# 15,16-EpODE

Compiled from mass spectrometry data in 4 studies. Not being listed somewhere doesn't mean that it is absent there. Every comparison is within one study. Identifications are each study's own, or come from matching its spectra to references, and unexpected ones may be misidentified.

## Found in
blood plasma (Homo sapiens): 3 studies
liver (Mus musculus): 1 study

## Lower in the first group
tx-j Atp7b mutant (Wilson disease model) vs C3H control, in liver of 16-week-old C3H mice: 2.2x (n=12)